## Proteasome subunit alpha type-3 (PRE9) in Saccharomyces cerevisiae

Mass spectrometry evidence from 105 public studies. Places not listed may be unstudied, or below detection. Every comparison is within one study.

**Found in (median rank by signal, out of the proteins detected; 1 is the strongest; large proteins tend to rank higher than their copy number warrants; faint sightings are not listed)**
- meiotic cells	no. 340 of 2600 (1 study)
- cultured cells	no. 520 of 2800 (92 studies, middle half 430 to 650)
- colonies	no. 800 of 2500 (1 study)

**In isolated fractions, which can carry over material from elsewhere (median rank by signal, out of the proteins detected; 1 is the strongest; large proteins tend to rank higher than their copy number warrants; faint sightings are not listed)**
- cultured cells, cytosol	no. 480 of 2600 (1 study)
- cultured cells, nucleus	no. 610 of 3400 (2 studies, 580 to 640)
- cultured cells, insoluble fraction	no. 690 of 3200 (2 studies, 460 to 920)
- cultured cells, ribosomes	no. 550 of 1900 (1 study)
- cultured cells, soluble fraction	no. 680 of 2700 (2 studies, 670 to 680)
- cultured cells, crude membranes	no. 980 of 3500 (1 study)
- cultured cells, 1,000 g pellet	no. 1100 of 3900 (1 study)

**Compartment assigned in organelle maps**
- proteasome	yeast cells
- proteasome catalytic subunit	yeast cells

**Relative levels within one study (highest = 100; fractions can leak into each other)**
- fractions of cultured cells: whole 100, crude membranes 33, carbonate-washed membranes 28, ER membranes, Rtn1 immunoisolation 26
- fractions of cultured cells: 100 kDa filter retentate 100, 30 kDa filter retentate 9, 50 kDa filter retentate 6
- fractions of cultured cells: cytosol 100, 1,000 g pellet 54, 3,000 g pellet 44, 6,000 g pellet 34, down to 78,000 g pellet 23

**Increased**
- BY4741 yeast cells | NatB catalytic subunit (naa20) knockout vs wild type, both in synthetic complete medium at 30 °C | 2-fold (n=4)
- diploid SK1 budding yeast cells | 5 h vs 0 h in sporulation medium | 1.5-fold (n=3)
- diploid SK1 budding yeast cells | 10 h vs 0 h in sporulation medium | 1.7-fold (n=3)
- clarified lysate of Saccharomyces cerevisiae BY4742 cells from log-phase culture | desiccated and rehydrated soluble fraction vs total lysate | 1.6-fold (n=3)
- haploid Saccharomyces cerevisiae cells grown in SCD medium | prior heat shock vs no heat shock, 1 h glucose starvation | 2.7-fold (n=4)
- haploid Saccharomyces cerevisiae cells grown in SCD medium | prior heat shock vs no heat shock, 20 h glucose starvation | 2.2-fold (n=4)
- mitochondria isolated from Saccharomyces cerevisiae YPH499 cells | 37 °C vs 23 °C in wild type | 1.5-fold (n=4)

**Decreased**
- wild-type Saccharomyces cerevisiae cells grown in SCD medium | rpn4 deletion vs wild type, both untreated | 1.6-fold (n=4)
- sucrose gradient fractions of formaldehyde-crosslinked cytoplasmic extracts from Saccharomyces cerevisiae BY4741 cells | 0.45 mM H2O2 (15 min) vs untreated, monosome fraction | 4.3-fold (n=4)
- sucrose gradient fractions of formaldehyde-crosslinked cytoplasmic extracts from Saccharomyces cerevisiae BY4741 cells | 10 mM 3-AT (15 min) vs untreated, monosome fraction | 5.3-fold (n=4)

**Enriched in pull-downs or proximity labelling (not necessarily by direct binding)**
- FTP affinity purifications from Saccharomyces cerevisiae cells | wild-type uS5-FTP pull-down vs FTP alone | quantified only in uS5 wild type (n=4)

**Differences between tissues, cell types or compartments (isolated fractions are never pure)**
- Saccharomyces cerevisiae cells expressing Elo3 bait grown in SCD complete medium | Elo3-isolated ER membranes vs whole cell lysate | 1.9-fold lower (n=3)
- Saccharomyces cerevisiae cells expressing Rtn1 bait grown in SCD complete medium | Rtn1-isolated ER membranes vs whole cell lysate | 1.9-fold lower (n=3)

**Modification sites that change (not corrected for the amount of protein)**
- T11 phosphorylation (P23638): Saccharomyces cerevisiae wild-type cells grown in synthetic dextrose complete medium | nitrogen starvation vs exponential growth, wild type | 2-fold lower (n=6)